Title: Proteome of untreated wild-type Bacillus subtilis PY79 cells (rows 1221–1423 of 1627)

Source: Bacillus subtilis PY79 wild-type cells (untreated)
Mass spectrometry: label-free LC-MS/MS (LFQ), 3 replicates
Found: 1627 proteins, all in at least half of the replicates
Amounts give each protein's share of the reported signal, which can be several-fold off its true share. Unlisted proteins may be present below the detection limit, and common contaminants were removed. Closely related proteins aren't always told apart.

Probable acyl-CoA dehydrogenase (fadE) [O32176]: 36 ppm; Uncharacterized protein YwjB (ywjB) [P45862]: 36 ppm; Uncharacterized protein YtkA (ytkA) [P40768]: 36 ppm; Competence protein ComFB (comFB) [P39146]: 36 ppm; Ferredoxin--NADP reductase 1 (ycgT) [O31475]: 36 ppm; Phosphoserine phosphatase RsbX (rsbX) [P17906]: 35 ppm; HTH-type transcriptional repressor MdtR (mdtR) [O32181]: 35 ppm; Putative glycosyltransferase CsbB (csbB) [Q45539]: 35 ppm; Uncharacterized ABC transporter ATP-binding protein YknY (yknY) [O31711]: 35 ppm; Ribosomal RNA large subunit methyltransferase H (rlmH) [Q45601]: 35 ppm; Replication-associated recombination protein A (rarA) [O34528]: 34 ppm; Uncharacterized protein YhbE (yhbE) [P39132]: 34 ppm; Oligopeptide transport ATP-binding protein OppF (oppF) [P24137]: 34 ppm; Uracil permease (pyrP) [P39766]: 34 ppm; Uncharacterized protein YdjM (ydjM) [P40775]: 34 ppm; Putative amidohydrolase YtcJ (ytcJ) [O34355]: 34 ppm; Glucose 1-dehydrogenase 2 (ycdF) [P80869]: 34 ppm, found in 2 of 3; C4-dicarboxylate transport protein (dctA) [P96603]: 34 ppm; Putative efflux system protein YvrP (yvrP) [O35007]: 34 ppm; Uncharacterized N-acetyltransferase YitI (yitI) [O06744]: 33 ppm, found in 2 of 3; Fructose-1,6-bisphosphatase class 3 (fbp) [Q45597]: 33 ppm; Uncharacterized oxidoreductase DltE (dltE) [P39577]: 33 ppm; 3-dehydroquinate dehydratase (yqhS) [P54517]: 33 ppm; Phosphoribosylformylglycinamidine synthase subunit PurS (purS) [P12049]: 33 ppm.
Protein EcsB (ecsB) [P55340]: 33 ppm; Sirohydrochlorin ferrochelatase (sirB) [O34632]: 33 ppm; 8-amino-7-oxononanoate synthase 1 (kbl) [O31777]: 33 ppm; Galactokinase (galK) [P39574]: 33 ppm; Minor teichoic acid biosynthesis protein GgaA (ggaA) [P46917]: 33 ppm; Transcription repressor NadR (nadR) [P39667]: 33 ppm; Thymidylate synthase 2 (thyA2) [P11044]: 33 ppm; Uncharacterized protein YwjG (ywjG) [P06629]: 33 ppm; DNA mismatch repair protein MutL (mutL) [P49850]: 33 ppm; UPF0223 protein YktA (yktA) [Q45497]: 33 ppm, found in 2 of 3; Immunity protein YobK (yobK) [O34596]: 33 ppm; Uracil-DNA glycosylase (ung) [P39615]: 33 ppm; Alkaline phosphatase synthesis transcriptional regulatory protein PhoP (phoP) [P13792]: 33 ppm; Motility protein A (motA) [P28611]: 33 ppm; UPF0346 protein YozE (yozE) [O31864]: 32 ppm, found in 2 of 3; Putative esterase YitV (yitV) [P70948]: 32 ppm; Uncharacterized amino acid permease YtnA (ytnA) [O34618]: 32 ppm, found in 2 of 3; Uncharacterized transporter YrhG (yrhG) [O05399]: 32 ppm; Uncharacterized HTH-type transcriptional regulator YwrC (ywrC) [O05217]: 32 ppm; Putative ABC transporter substrate-binding lipoprotein YvgL (yvgL) [O32208]: 32 ppm; L-cystine transport system permease protein TcyB (tcyB) [P42200]: 32 ppm; Uncharacterized HTH-type transcriptional regulator YxaD (yxaD) [P42103]: 32 ppm; Sigma-w pathway protein YsdB (ysdB) [P94520]: 32 ppm; Cell division protein FtsL (ftsL) [Q07867]: 32 ppm.
Uncharacterized HTH-type transcriptional regulator YczG (yczG) [O31480]: 32 ppm; Nitrogen regulatory PII-like protein (nrgB) [Q07428]: 32 ppm; Translational regulator CsrA (csrA) [P33911]: 32 ppm, found in 2 of 3; Uncharacterized protein YheG (yheG) [O07548]: 31 ppm; Anti-sigma-X factor RsiX (rsiX) [P35166]: 31 ppm; Protein CcdB (ccdB) [P45709]: 31 ppm; Putative methyltransferase YqeM (yqeM) [P54458]: 31 ppm; Methyl-accepting chemotaxis protein TlpB (tlpB) [P39217]: 31 ppm; Uncharacterized protein YoyC (yoyC) [O68260]: 31 ppm; Sporulation initiation phosphotransferase B (spo0B) [P06535]: 31 ppm; Putative aspartate aminotransferase YhdR (yhdR) [O07587]: 31 ppm; Uncharacterized protein YkyB (ykyB) [P42430]: 31 ppm; Uncharacterized oxidoreductase YfjR (yfjR) [O34969]: 31 ppm; Anti-sigma-I factor RsgI (rsgI) [O31655]: 31 ppm; Uncharacterized oxidoreductase YjdA (yjdA) [O31642]: 31 ppm; Uncharacterized protein YvyG (yvyG) [P39808]: 31 ppm, found in 2 of 3; Energy-coupling factor transporter ATP-binding protein EcfA1 (ecfA) [P40735]: 31 ppm; Lichenan-specific phosphotransferase enzyme IIB component (licB) [P46318]: 30 ppm; SsrA-binding protein (smpB) [O32230]: 30 ppm, found in 2 of 3; Putative ring-cleaving dioxygenase MhqA (mhqA) [O34689]: 30 ppm; D-alanine aminotransferase (dat) [O07597]: 30 ppm; Membrane-bound protein LytA (lytA) [Q02112]: 30 ppm, found in 2 of 3; DNA polymerase III subunit delta' (holB) [P37540]: 30 ppm; Uncharacterized protein YqxJ (yqxJ) [P24809]: 30 ppm.
DNA methyltransferase A (dnmA) [O31504]: 30 ppm; Uncharacterized protein YtlQ (ytlQ) [O34471]: 30 ppm; Putative Cys-tRNA(Pro)/Cys-tRNA(Cys) deacylase YjdI (yjdI) [O31650]: 29 ppm; Galactose-1-phosphate uridylyltransferase (galT) [P39575]: 29 ppm; Uncharacterized protein YjzI (yjzI/yoyH) [C0H3Z3]: 29 ppm; Succinate dehydrogenase cytochrome b558 subunit (sdhC) [P08064]: 29 ppm; UPF0699 transmembrane protein YdbS (ydbS) [P96615]: 29 ppm; Uncharacterized protein YjcH (yjcH) [O31630]: 29 ppm; Exo-glucosaminidase LytG (lytG) [O32083]: 29 ppm; Phosphoribosylformylglycinamidine synthase subunit PurL (purL) [P12042]: 29 ppm; Uncharacterized protein YwfO (ywfO) [P39651]: 29 ppm; Two-component system WalR/WalK regulatory protein YycH (yycH) [Q794W0]: 29 ppm; Organic hydroperoxide resistance transcriptional regulator (ohrR) [O34777]: 29 ppm; Fatty acid metabolism regulator protein (fadR) [P94548]: 29 ppm; Uncharacterized protein YfmQ (yfmQ) [O06475]: 29 ppm; Inosose isomerase (iolI) [P42419]: 28 ppm; Copper chaperone CopZ (copZ) [O32221]: 28 ppm, found in 2 of 3; Uncharacterized protein YvbI (yvbI) [O32246]: 28 ppm; Uncharacterized protein YeaA (yeaA) [O34803]: 28 ppm; RNA-binding protein KhpA (khpA) [O31738]: 28 ppm; Uncharacterized HTH-type transcriptional regulator YezE (yezE) [Q7WY76]: 28 ppm; Uncharacterized protein YjcN (yjcN) [O31636]: 28 ppm; HTH-type transcriptional regulator GmuR (gmuR) [O05509]: 28 ppm; Uncharacterized HTH-type transcriptional regulator YfiV (yfiV) [O31564]: 28 ppm.
Putative Na(+)/H(+) antiporter YjbQ (cpaA) [O31615]: 28 ppm; Sigma factor SigB regulation protein RsbQ (rsbQ) [O07015]: 28 ppm; Uncharacterized HTH-type transcriptional regulator YqaE (yqaE) [P45902]: 28 ppm; Probable enoyl-CoA hydratase (fadB) [P94549]: 28 ppm; Putative ATP-dependent helicase/translocase YwqA (ywqA) [P94593]: 27 ppm; Putative histidine permease (hutM) [P42087]: 27 ppm; Molybdopterin-synthase adenylyltransferase (moeB) [O31702]: 27 ppm; RNA polymerase sigma-H factor (sigH) [P17869]: 27 ppm; CDP-diacylglycerol--serine O-phosphatidyltransferase (pssA) [P39823]: 27 ppm; Uncharacterized protein YbcH (ybcH) [O34795]: 27 ppm, found in 2 of 3; Penicillin V acylase (yxeI) [P54948]: 27 ppm; Putative acyl-CoA dehydrogenase YdbM (ydbM) [P96608]: 27 ppm; Cytochrome c biogenesis protein ResC (resC) [P35162]: 27 ppm; General stress protein 18 (yfkM) [P80876]: 27 ppm; Petrobactin import ATP-binding protein YclP (yclP) [P94420]: 27 ppm; Oligopeptide transport ATP-binding protein OppD (oppD) [P24136]: 27 ppm; Putative N-acetylmuramoyl-L-alanine amidase YrvJ (yrvJ) [O32041]: 27 ppm; Oligosaccharides import ATP-binding protein MsmX (msmX) [P94360]: 27 ppm; N5-carboxyaminoimidazole ribonucleotide synthase (purK) [P12045]: 27 ppm; Uncharacterized protein YqjA (yqjA) [P54538]: 27 ppm; DNA-entry nuclease inhibitor (nin) [P12669]: 27 ppm; N5-carboxyaminoimidazole ribonucleotide mutase (purE) [P12044]: 27 ppm; Uncharacterized protein YaaR (yaaR) [P37539]: 27 ppm, found in 2 of 3; Flagellar hook-basal body complex protein FlhO (flhO) [P39752]: 27 ppm.
ATP-dependent DNA helicase RecQ (recQ) [O34748]: 27 ppm, found in 2 of 3; Putative zinc metalloprotease YwhC (ywhC) [P70995]: 26 ppm; UPF0122 protein YlxM (ylxM) [P37104]: 26 ppm; 2-hydroxymuconate tautomerase (ywhB) [P70994]: 26 ppm, found in 2 of 3; Nuclease SbcCD subunit C (sbcC) [O06714]: 26 ppm; Transcriptional activator protein med (med) [O32436]: 26 ppm; Electron transfer flavoprotein subunit alpha (etfA) [P94551]: 26 ppm; HTH-type transcriptional regulator YodB (yodB) [O34844]: 26 ppm; Uncharacterized protein YwqB (ywqB) [P96714]: 26 ppm; PtsGHI operon antiterminator (glcT) [O31691]: 26 ppm; Putative peroxiredoxin YkuU (ykuU) [O34564]: 26 ppm; Uncharacterized isochorismatase family protein YwoC (ywoC) [P94573]: 26 ppm; Segregation and condensation protein A (scpA) [P35154]: 26 ppm; Thymidine kinase (tdk) [Q03221]: 25 ppm; Putative lipoprotein YvcA (yvcA) [O06965]: 25 ppm; Flagellar hook-associated protein 1 (flgK) [P39810]: 25 ppm; Uncharacterized N-acetyltransferase YesJ (yesJ) [O31513]: 25 ppm; Uncharacterized protein YczJ (yczJ) [O31484]: 25 ppm; Uncharacterized HTH-type transcriptional regulator YcbG (ycbG) [P42239]: 25 ppm; Transcriptional regulatory protein LnrK (lnrK) [P94439]: 25 ppm, found in 2 of 3; Thiamine-monophosphate kinase (thiL) [O05514]: 25 ppm; Uncharacterized protein YobJ (yobJ) [O34774]: 25 ppm; Carbamoyl phosphate synthase pyrimidine-specific large chain (pyrAB) [P25994]: 25 ppm; Cephalosporin-C deacetylase (cah) [P94388]: 25 ppm.
Dephospho-CoA kinase (coaE) [O34932]: 25 ppm; Negative regulator of flagellin synthesis (flgM) [P39809]: 24 ppm; Large ribosomal subunit protein bL31B (rpmE2) [O34967]: 24 ppm; Flagellar hook-associated protein 3 (flgL) [P96501]: 24 ppm; Xylose isomerase (xylA) [P0CI80]: 24 ppm; Flagellar hook-basal body complex protein FlhP (flhP) [P39753]: 24 ppm; Sulfur carrier protein FdhD (fdhD) [P39756]: 24 ppm, found in 2 of 3; Phosphoribosylamine--glycine ligase (purD) [P12039]: 24 ppm; NAD kinase 2 (nadK2) [O34934]: 24 ppm; Response regulator aspartate phosphatase B (rapB) [P70962]: 24 ppm; Membrane protein YqfB (yqfB) [P54467]: 24 ppm; Polyketide synthase PksN (pksN) [O31782]: 24 ppm, found in 2 of 3; Glycine betaine transporter OpuD (opuD) [P54417]: 24 ppm, found in 2 of 3; 5-dehydro-2-deoxygluconokinase (iolC) [P42414]: 24 ppm; Uncharacterized protein YceG (yceG) [O34809]: 24 ppm; Teichoic acid glycerol-phosphate primase (tagB) [P27621]: 24 ppm; Cell division topological determinant MinJ (minJ) [O34375]: 24 ppm; Uncharacterized protein YjcS (yjcS) [O31641]: 24 ppm; Energy-coupling factor transporter ATP-binding protein EcfA2 (ecfAB) [P70970]: 23 ppm; Protein IolH (iolH) [P42418]: 23 ppm; GTP pyrophosphokinase YwaC (ywaC) [P39583]: 23 ppm; Uncharacterized protein YycC (yycC) [P37481]: 23 ppm; Riboflavin biosynthesis protein RibD (ribD) [P17618]: 23 ppm; Uncharacterized oxidoreductase YrbE (yrbE) [O05389]: 23 ppm.
Uncharacterized protein YhbF (yhbF) [P39133]: 23 ppm; ATP-dependent helicase/nuclease subunit A (addA) [P23478]: 23 ppm; HTH-type transcriptional repressor RghR (rghR) [O32236]: 23 ppm; Cystathionine gamma-lyase (mccB) [O05394]: 23 ppm, found in 2 of 3; Threonine--tRNA ligase 2 (thrZ) [P18256]: 23 ppm; Uncharacterized HTH-type transcriptional regulator YmfC (ymfC) [O31761]: 23 ppm, found in 2 of 3; Uncharacterized protein YqgN (yqgN) [P54491]: 23 ppm; Cell division protein ZapA (zapA) [P94542]: 23 ppm, found in 2 of 3; HTH-type transcriptional repressor GamR (gamR) [O31459]: 23 ppm; Probable 6-phospho-beta-glucosidase (licH) [P46320]: 23 ppm; Uncharacterized protein YqhQ (yqhQ) [P54515]: 22 ppm; Nucleoside triphosphate/diphosphate phosphatase (ygaC) [Q796Z1]: 22 ppm; Uncharacterized isochorismatase family protein PncA (pncA) [O32091]: 22 ppm; o-succinylbenzoate synthase (menC) [O34514]: 22 ppm; Resolvase homolog YneB (yneB) [Q45057]: 22 ppm; Putative phosphohydrolase YueE (yueE) [O32098]: 22 ppm; Putative membrane protease YugP (yugP) [O05248]: 22 ppm; Uncharacterized HTH-type transcriptional regulator YerO (yerO) [O31500]: 22 ppm; High-affinity proline transporter PutP (putP) [P94392]: 22 ppm, found in 2 of 3; Cyclic-di-AMP phosphodiesterase PgpH (pgpH) [P46344]: 22 ppm; Uncharacterized protein YpoC (ypoC) [P39789]: 22 ppm; Glucose starvation-inducible protein B (gsiB) [P26907]: 22 ppm; Uncharacterized protein YdjG (ydjG) [O34434]: 22 ppm; Sensory transduction protein LytT (lytT) [P94514]: 22 ppm.
Uncharacterized HTH-type transcriptional regulator YkoM (ykoM) [O34949]: 22 ppm, found in 2 of 3; Putative mannose-6-phosphate isomerase YvyI (yvyI) [P39841]: 22 ppm; Methyl-accepting chemotaxis protein TlpC (tlpC) [P39209]: 21 ppm, found in 2 of 3; Flagellar protein FliT (fliT) [P39740]: 21 ppm; Prephenate dehydrogenase (tyrA) [P20692]: 21 ppm; Uncharacterized protein YcbR (ycbR) [P42250]: 21 ppm; Uncharacterized HTH-type transcriptional regulator YtcD (ytcD) [O34533]: 21 ppm; Probable metallo-hydrolase YybB (yybB) [P37502]: 21 ppm, found in 2 of 3; Uncharacterized protein YrdA (yrdA) [O07079]: 21 ppm; Heat-inducible transcription repressor HrcA (hrcA) [P25499]: 21 ppm; Tetraprenyl-beta-curcumene synthase (ytpB) [O34707]: 21 ppm, found in 2 of 3.